Drosophila melanogaster CG10135, MIP06012p [Q9VG26]

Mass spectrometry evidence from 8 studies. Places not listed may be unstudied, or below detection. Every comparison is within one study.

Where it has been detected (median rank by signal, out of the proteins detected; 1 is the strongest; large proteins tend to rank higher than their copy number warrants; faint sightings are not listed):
- head	#1300 of 5300 (3 studies, 640 to 1900)
- whole body	#1500 of 4300 (2 studies, 1200 to 1700)
- larva	#3300 of 5100 (2 studies, 3200 to 3300)
- prepupa	#3900 of 6900 (1 study)

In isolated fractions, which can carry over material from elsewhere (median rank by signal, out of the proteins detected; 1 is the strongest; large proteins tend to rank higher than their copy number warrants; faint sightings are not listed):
- brain, mitochondria	#580 of 2000 (1 study)

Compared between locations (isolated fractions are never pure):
- jump muscle vs flight muscle — Drosophila melanogaster — 1.6× higher (n=2)